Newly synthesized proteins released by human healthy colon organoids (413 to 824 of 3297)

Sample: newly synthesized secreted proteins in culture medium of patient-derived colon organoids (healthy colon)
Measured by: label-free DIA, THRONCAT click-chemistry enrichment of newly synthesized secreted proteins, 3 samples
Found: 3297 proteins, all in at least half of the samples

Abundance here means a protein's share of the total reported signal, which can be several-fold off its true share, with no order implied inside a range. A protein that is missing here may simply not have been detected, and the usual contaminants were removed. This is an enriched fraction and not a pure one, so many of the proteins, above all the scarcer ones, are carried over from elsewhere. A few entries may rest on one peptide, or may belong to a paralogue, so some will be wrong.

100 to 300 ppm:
gene,name
A2M.1,
ACAT2,"Acetyl-CoA acetyltransferase, cytosolic"
ACP1,Low molecular weight phosphotyrosine protein phosphatase
ACP3,Prostatic acid phosphatase
ACTB.2,
ACTN1.6,
ADGRG1,Adhesion G-protein coupled receptor G1
AHNAK,Neuroblast differentiation-associated protein AHNAK
AK2,"Adenylate kinase 2, mitochondrial"
AKR1B1,Aldo-keto reductase family 1 member B1
AKR1C1,Aldo-keto reductase family 1 member C1
ALDH1A1,Aldehyde dehydrogenase 1A1
ALDH9A1,4-trimethylaminobutyraldehyde dehydrogenase
ALDOB,Fructose-bisphosphate aldolase B
ANG,Angiogenin
ANP32B,Acidic leucine-rich nuclear phosphoprotein 32 family member B
ANXA10,Annexin A10
ANXA4,Annexin A4
ANXA7,Annexin A7
AOC1,Diamine oxidase [copper-containing]
AP1B1,AP-1 complex subunit beta-1
APEH,Acylamino-acid-releasing enzyme
API5,Apoptosis inhibitor 5
AREG,Amphiregulin
ARF1,ADP-ribosylation factor 1
ARF1.2,
ARPC4,Actin-related protein 2/3 complex subunit 4
ASAH1,Acid ceramidase
ATP5F1A,"ATP synthase F(1) complex subunit alpha, mitochondrial"
ATP5F1B,"ATP synthase F(1) complex subunit beta, mitochondrial"
ATP5F1D,"ATP synthase F(1) complex subunit delta, mitochondrial"
B4GALT1,"Beta-1,4-galactosyltransferase 1"
B4GAT1,"Beta-1,4-glucuronyltransferase 1"
BMP1,Bone morphogenetic protein 1
BMP4,Bone morphogenetic protein 4
BMP7,Bone morphogenetic protein 7
BPNT1,"3'(2'),5'-bisphosphate nucleotidase 1"
BSG,Basigin
C3,Complement C3
CACYBP,Calcyclin-binding protein
CAP1.1,
CAPN1,Calpain-1 catalytic subunit
CAPRIN1,Caprin-1
CAPZA1.1,
CARD18,Caspase recruitment domain-containing protein 18
CBR1.1,
CBX3.1,
CCL15.1,
CCL20,C-C motif chemokine 20
CCN3,CCN family member 3
CCT4,T-complex protein 1 subunit delta
CCT8,T-complex protein 1 subunit theta
CD55,Complement decay-accelerating factor
CD59,CD59 glycoprotein
CDC37,Hsp90 co-chaperone Cdc37
CDH1.1,
CDH2,Cadherin-2
CEACAM5.1,
CFL1.1,
CHCHD2,Coiled-coil-helix-coiled-coil-helix domain-containing protein 2
CHCHD2.1,
CHMP1A,Charged multivesicular body protein 1a
CLCA4,Calcium-activated chloride channel regulator 4
CLEC3B,Tetranectin
CLIC4,Chloride intracellular channel protein 4
CLTB,Clathrin light chain B
CLTC.1,
CNBP,CCHC-type zinc finger nucleic acid binding protein
CNDP2,Cytosolic non-specific dipeptidase
CNN2,Calponin-2
CNN3,Calponin-3
COCH,Cochlin
COL1A1,Collagen alpha-1(I) chain
COL1A2,Collagen alpha-2(I) chain
COPB2,Coatomer subunit beta'
CPNE2,Copine-2
CPNE3,Copine-3
CRABP2,Cellular retinoic acid-binding protein 2
CST1.1,
CTNNA1,Catenin alpha-1
CTNNB1.1,
CTSK,Cathepsin K
CTSV,Cathepsin L2
CTTN,Src substrate cortactin
CUTA,Protein CutA
CXCL2,C-X-C motif chemokine 2
DBI,Acyl-CoA-binding protein
DCTN2,Dynactin subunit 2
DCXR,L-xylulose reductase
DDAH1,"N(G),N(G)-dimethylarginine dimethylaminohydrolase 1"
DDB1,DNA damage-binding protein 1
DDT.1,
DDX17.1,
DDX39A.1,
DKK3,Dickkopf-related protein 3
DMBT1,Scavenger receptor cysteine-rich domain-containing protein DMBT1
DMKN,Dermokine
DNAJC8,DnaJ homolog subfamily C member 8
DNASE2,Deoxyribonuclease-2-alpha
DPP4,Dipeptidyl peptidase 4
DPYS,Dihydropyrimidinase
DPYS.1,
DPYSL2,Dihydropyrimidinase-related protein 2
DUT,"Deoxyuridine 5'-triphosphate nucleotidohydrolase, mitochondrial"
DYNLL1.1,
EDF1,Endothelial differentiation-related factor 1
EFNA1,Ephrin-A1
EFNB1,Ephrin-B1
EIF4A1.1,
EIF4B,Eukaryotic translation initiation factor 4B
ELAVL1,ELAV-like protein 1
ELOB,Elongin-B
EPB41L2,Band 4.1-like protein 2
EPHB2,Ephrin type-B receptor 2
EPHB3,Ephrin type-B receptor 3
EPHB4,Ephrin type-B receptor 4
EPPK1,Epiplakin
EREG,Proepiregulin
ESD,S-formylglutathione hydrolase
EWSR1,RNA-binding protein EWS
FASN,Fatty acid synthase
FAT1,Protocadherin Fat 1
FEN1,Flap endonuclease 1
FGF19,Fibroblast growth factor 19
FGFBP1,Fibroblast growth factor-binding protein 1
FKBP3,Peptidyl-prolyl cis-trans isomerase FKBP3
FLNA.1,
FLNB,Filamin-B
FLNC,Filamin-C
FN1,Fibronectin
FRAS1,Extracellular matrix organizing protein FRAS1
FSTL3,Follistatin-related protein 3
FTH1,Ferritin heavy chain
FUBP1.2,
FUS,RNA-binding protein FUS
GABARAPL2,Gamma-aminobutyric acid receptor-associated protein-like 2
GALNT1,Polypeptide N-acetylgalactosaminyltransferase 1
GDPD3,Lysophospholipase D GDPD3
GLOD4,Glyoxalase domain-containing protein 4
GLRX3,Glutaredoxin-3
GNB1.1,
GNPDA1,Glucosamine-6-phosphate deaminase 1
GOLM1,Golgi membrane protein 1
GOT1,"Aspartate aminotransferase, cytoplasmic"
GOT2,"Aspartate aminotransferase, mitochondrial"
GPC1,Glypican-1
GPNMB,Transmembrane glycoprotein NMB
GPX3,Glutathione peroxidase 3
GRB2,Growth factor receptor-bound protein 2
GRN,Progranulin
GSKIP,GSK3B-interacting protein
GSR,"Glutathione reductase, mitochondrial"
GSS,Glutathione synthetase
GSTO1,Glutathione S-transferase omega-1
H1-0,Histone H1.0
H2AZ1,Histone H2A.Z
H3-3A,Histone H3.3
H3-7,Histone H3-7
HAGH,"Hydroxyacylglutathione hydrolase, mitochondrial"
HEXA,Beta-hexosaminidase subunit alpha
HINT1,Adenosine 5'-monophosphoramidase HINT1
HMGB1.1,
HNRNPC.1,
HNRNPDL,Heterogeneous nuclear ribonucleoprotein D-like
HNRNPF,Heterogeneous nuclear ribonucleoprotein F
HNRNPF.1,
HNRNPF.2,
HNRNPH3,Heterogeneous nuclear ribonucleoprotein H3
HNRNPR.1,
HSP90B1.1,
HSPA1A.7,
HSPA1L,Heat shock 70 kDa protein 1-like
HSPA2.2,
HSPA4,Heat shock 70 kDa protein 4
HSPD1,"60 kDa heat shock protein, mitochondrial"
HYOU1,Hypoxia up-regulated protein 1
ICAM1,Intercellular adhesion molecule 1
ICOSLG,ICOS ligand
IDE,Insulin-degrading enzyme
IDH1,Isocitrate dehydrogenase [NADP] cytoplasmic
IDUA,Alpha-L-iduronidase
IGSF8,Immunoglobulin superfamily member 8
IL1R2,Interleukin-1 receptor type 2
IL1RAP,Interleukin-1 receptor accessory protein
IL36G,Interleukin-36 gamma
ILF3,Interleukin enhancer-binding factor 3
IMPA2,Inositol monophosphatase 2
ITGB4,Integrin beta-4
IVL,Involucrin
JAG1,Protein jagged-1
JAG1.1,
JPT2,Jupiter microtubule associated homolog 2
KHSRP,Far upstream element-binding protein 2
KLK1,Kallikrein-1
KPNB1,Importin subunit beta-1
LAMP1,Lysosome-associated membrane glycoprotein 1
LASP1,LIM and SH3 domain protein 1
LCP1.1,
LCP1.2,
LDLR,Low-density lipoprotein receptor
LGMN,Legumain
LIF,Leukemia inhibitory factor
LMNB1,Lamin-B1
LOXL1,Lysyl oxidase homolog 1
LOXL4,Lysyl oxidase homolog 4
LSM3,U6 snRNA-associated Sm-like protein LSm3
LTA4H,Leukotriene A-4 hydrolase
LTBP1,Latent-transforming growth factor beta-binding protein 1
LTBP4,Latent-transforming growth factor beta-binding protein 4
LYPLA1,Acyl-protein thioesterase 1
MACROH2A1.1,
MAL2,Protein MAL2
MAT2A,S-adenosylmethionine synthase isoform type-2
MCM3,DNA replication licensing factor MCM3
MELTF,Melanotransferrin
MEP1A,Meprin A subunit alpha
METRNL,Meteorin-like protein
MFGE8,Lactadherin
MIA,Melanoma-derived growth regulatory protein
MKI67,Proliferation marker protein Ki-67
MMP14,Matrix metalloproteinase-14
MMP15,Matrix metalloproteinase-15
MOXD1,DBH-like monooxygenase protein 1
MTAP,S-methyl-5'-thioadenosine phosphorylase
MUC5AC,Mucin-5AC
MYDGF,Myeloid-derived growth factor
MYH1.8,
MYH10.2,
MYH11.1,
MYH9,Myosin-9
MYL12A.1,
NACA,
NAGK,N-acetyl-D-glucosamine kinase
NAP1L1,Nucleosome assembly protein 1-like 1
NAP1L1.1,
NASP,Nuclear autoantigenic sperm protein
NAXE,NAD(P)H-hydrate epimerase
NBL1,Neuroblastoma suppressor of tumorigenicity 1
NEFM,Neurofilament medium polypeptide
NEO1,Neogenin
NEU1,Sialidase-1
NOMO1.1,
NONO,Non-POU domain-containing octamer-binding protein
NPEPPS,Puromycin-sensitive aminopeptidase
NPM1,Nucleophosmin
NPNT,Nephronectin
NUCB2,Nucleobindin-2
NUDC,Nuclear migration protein nudC
PABPC1,Polyadenylate-binding protein 1
PABPC1.1,
PABPC1.2,
PABPC1.3,
PAFAH1B2,Platelet-activating factor acetylhydrolase IB subunit alpha2
PAICS,Bifunctional phosphoribosylaminoimidazole carboxylase/phosphoribosylaminoimidazole succinocarboxamide synthetase
PCBD1,Pterin-4-alpha-carbinolamine dehydratase
PCDH1,Protocadherin-1
PDCD5,Programmed cell death protein 5
PDCD6IP,Programmed cell death 6-interacting protein
PDIA4,Protein disulfide-isomerase A4
PDLIM5,PDZ and LIM domain protein 5
PGD,"6-phosphogluconate dehydrogenase, decarboxylating"
PGLS,6-phosphogluconolactonase
PGRMC1,Membrane-associated progesterone receptor component 1
PHGDH,D-3-phosphoglycerate dehydrogenase
PITHD1,PITH domain-containing protein 1
PLA2G2A,"Phospholipase A2, membrane associated"
PLEC,Plectin
PLOD1,"Procollagen-lysine,2-oxoglutarate 5-dioxygenase 1"
PLS1,Plastin-1
PLS3,Plastin-3
PLTP,Phospholipid transfer protein
PM20D1,N-fatty-acyl-amino acid synthase/hydrolase PM20D1
PMM2,Phosphomannomutase 2
PNP,Purine nucleoside phosphorylase
PPA2,"Inorganic pyrophosphatase 2, mitochondrial"
PPIC,Peptidyl-prolyl cis-trans isomerase C
PPL,Periplakin
PRDX3,"Thioredoxin-dependent peroxide reductase, mitochondrial"
PRDX5,"Peroxiredoxin-5, mitochondrial"
PRKCSH,Glucosidase 2 subunit beta
PRPF40A,Pre-mRNA-processing factor 40 homolog A
PRR4,Proline-rich protein 4
PRSS8,Prostasin
PSAT1,Phosphoserine aminotransferase
PSMA3,Proteasome subunit alpha type-3
PSMA4,Proteasome subunit alpha type-4
PSMB2,Proteasome subunit beta type-2
PSMB3,Proteasome subunit beta type-3
PSMB4,Proteasome subunit beta type-4
PSMB5,Proteasome subunit beta type-5
PSMB7,Proteasome subunit beta type-7
PSME1,Proteasome activator complex subunit 1
PSME2,Proteasome activator complex subunit 2
PTBP1,Polypyrimidine tract-binding protein 1
PTBP1.1,
PTPRF,Receptor-type tyrosine-protein phosphatase F
PTPRK,Receptor-type tyrosine-protein phosphatase kappa
PXDN,Peroxidasin homolog
PYGB,"Glycogen phosphorylase, brain form"
PYGB.1,
RAB11A.1,
RAB7A,Ras-related protein Rab-7a
RACK1,Small ribosomal subunit protein RACK1
RAD23A.1,
RAD23B,UV excision repair protein RAD23 homolog B
RARRES1,Retinoic acid receptor responder protein 1
RBBP4.1,
RBMX,"RNA-binding motif protein, X chromosome"
RBMX.2,
RCN1,Reticulocalbin-1
RNH1,Ribonuclease inhibitor
RO60,RNA-binding protein RO60
RPL10A,Large ribosomal subunit protein uL1
RPL12,Large ribosomal subunit protein uL11
RPL18,Large ribosomal subunit protein eL18
RPL19,Large ribosomal subunit protein eL19
RPL22,Large ribosomal subunit protein eL22
RPL23A,Large ribosomal subunit protein uL23
RPL27,Large ribosomal subunit protein eL27
RPL6,Large ribosomal subunit protein eL6
RPLP0.1,
RPS12,Small ribosomal subunit protein eS12
RPS16,Small ribosomal subunit protein uS9
RPS2,Small ribosomal subunit protein uS5
RPS21,Small ribosomal subunit protein eS21
RPS9,Small ribosomal subunit protein uS4
RTN4,Reticulon-4
S100A10,Protein S100-A10
S100A2,Protein S100-A2
S100A6,Protein S100-A6
SCGB2A2,Mammaglobin-A
SDF4,45 kDa calcium-binding protein
SELENOP,Selenoprotein P
SEMA3A,Semaphorin-3A
SEMA3C,Semaphorin-3C
SEMA3F,Semaphorin-3F
SEMA4B,Semaphorin-4B
SEMA7A,Semaphorin-7A
SEPTIN11,Septin-11
SERBP1,SERPINE1 mRNA-binding protein 1
SERPINA3,Alpha-1-antichymotrypsin
SERPINB5,Serpin B5
SERPINB8,Serpin B8
SERPINF1,Pigment epithelium-derived factor
SERPINI1,Neuroserpin
SF3B1,Splicing factor 3B subunit 1
SIAE,Sialate O-acetylesterase
SKP1,S-phase kinase-associated protein 1
SLC25A31,ADP/ATP translocase 4
SLC39A10,Zinc transporter ZIP10
SNRPB,Small nuclear ribonucleoprotein-associated proteins B and B'
SNRPD3,Small nuclear ribonucleoprotein Sm D3
SPARC,SPARC
SPOCK2,Testican-2
SQSTM1,Sequestosome-1
SRCIN1,SRC kinase signaling inhibitor 1
SRP9,Signal recognition particle 9 kDa protein
SRSF1,Serine/arginine-rich splicing factor 1
SRSF3.1,
SSR1,Translocon-associated protein subunit alpha
ST13,Hsc70-interacting protein
STC2,Stanniocalcin-2
STMN1,Stathmin
STMN1.1,
STRAP,Serine-threonine kinase receptor-associated protein
SULT2B1,Sulfotransferase 2B1
SYNCRIP,Heterogeneous nuclear ribonucleoprotein Q
TCN1,Transcobalamin-1
TFRC,Transferrin receptor protein 1
THBS1,Thrombospondin-1
THBS1.1,
TLN1,Talin-1
TMED4,Transmembrane emp24 domain-containing protein 4
TMED9,Transmembrane emp24 domain-containing protein 9
TMEM132A,Transmembrane protein 132A
TMPO.2,
TNFRSF11A,Tumor necrosis factor receptor superfamily member 11A
TNFRSF1A,Tumor necrosis factor receptor superfamily member 1A
TNFRSF21,Tumor necrosis factor receptor superfamily member 21
TPD52L2,Tumor protein D54
TPM1.1,
TPM2.1,
TPP1,Tripeptidyl-peptidase 1
TPT1,Translationally-controlled tumor protein
TUBA1A.3,
TUBA1A.4,
TUBA4A,Tubulin alpha-4A chain
TUBB.5,
TUBB.6,
TUBB.8,
TUT4,Terminal uridylyltransferase 4
TWF1,Twinfilin-1
TXNDC12,Thioredoxin domain-containing protein 12
TXNDC17,Thioredoxin domain-containing protein 17
TXNDC5,Thioredoxin domain-containing protein 5
TYMP,Thymidine phosphorylase
U2AF2,Splicing factor U2AF 65 kDa subunit
UBAC2,Ubiquitin-associated domain-containing protein 2
UBE2V1,Ubiquitin-conjugating enzyme E2 variant 1
UCHL1,Ubiquitin carboxyl-terminal hydrolase isozyme L1
UCHL3,Ubiquitin carboxyl-terminal hydrolase isozyme L3
UFC1,Ubiquitin-fold modifier-conjugating enzyme 1
UFD1,Ubiquitin recognition factor in ER-associated degradation protein 1
ULBP2,UL16-binding protein 2
VCAN,Versican core protein
VIL1,Villin-1
VWA2,von Willebrand factor A domain-containing protein 2
WARS1,"Tryptophan--tRNA ligase, cytoplasmic"
WDR1,WD repeat-containing protein 1
YWHAB.1,
ZG16B,Pancreatic adenocarcinoma up-regulated factor
ZNF207,BUB3-interacting and GLEBS motif-containing protein ZNF207